== TBR Protein trichome birefringence, Arabidopsis thaliana ==

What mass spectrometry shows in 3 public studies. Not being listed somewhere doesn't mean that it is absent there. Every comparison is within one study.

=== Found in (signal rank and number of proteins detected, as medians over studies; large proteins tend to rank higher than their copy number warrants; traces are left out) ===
  whole plant — #4700 of 10000 (1 study)

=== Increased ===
  imbibed (48 h) vs after-ripened seeds, monosomal fraction, in seeds of Arabidopsis thaliana accession Col-0: 5.7-fold (n=3)

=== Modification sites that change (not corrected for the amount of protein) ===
  K7 ubiquitination (K-ε-GG) (Q9FG35): dexamethasone (10 µM, 6 h, VND7 induction) vs mock, in VND7-VP16-GR line, in 10-day-old Arabidopsis thaliana seedlings: 2.1-fold lower (n=4)